## Mus musculus Hemoglobin subunit beta-H0 (Hbb-bh0)

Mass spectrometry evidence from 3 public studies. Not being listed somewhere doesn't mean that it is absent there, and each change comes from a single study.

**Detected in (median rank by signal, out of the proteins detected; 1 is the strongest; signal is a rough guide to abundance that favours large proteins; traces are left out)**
head [rank 1000 of 5800 (1 study)]
anterior presomitic mesoderm [rank 2200 of 7500 (1 study)]
posterior presomitic mesoderm [rank 2400 of 7400 (1 study)]
somites [rank 2400 of 7500 (1 study)]
neocortex [rank 2500 of 5100 (1 study)]